## BRI3-binding protein (I79_017076), Cricetulus griseus

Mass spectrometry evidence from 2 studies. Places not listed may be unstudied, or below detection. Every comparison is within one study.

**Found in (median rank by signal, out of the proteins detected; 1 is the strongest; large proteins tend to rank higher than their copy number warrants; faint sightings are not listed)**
• CHO-K1GS cells [no. 1600 of 4700 (1 study)]
• CHO-K1 cells [no. 1900 of 5000 (2 studies, 1600 to 2200)]

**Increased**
• Chinese hamster ovary CHO-K1 cells | ArtB subunit (7.25 µg/ml, 4 h) vs buffer | 1.8× (n=4)